**Bacillus subtilis rocE – Amino-acid permease RocE [P39137]**

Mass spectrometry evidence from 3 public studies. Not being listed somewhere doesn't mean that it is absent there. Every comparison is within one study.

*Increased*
* Bacillus subtilis cultures grown in LB medium at 37 °C; 60 min at 54 °C vs before heat shock, wild type: quantified only in WT 60 min (n=3)
* Bacillus subtilis cultures grown in LB medium at 37 °C; ymcA deletion vs wild type, before heat shock: quantified only in ymcA 0 min (n=3)

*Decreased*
* Bacillus subtilis strain 168 (KM0) cells grown in mineral salt medium; 75 g/L surfactin (10 min) vs untreated: 1.8× (n=3)
* pellicle biofilm of Bacillus subtilis NCIB 3610; 20 h vs 8 h of biofilm growth: 2.6× (n=3)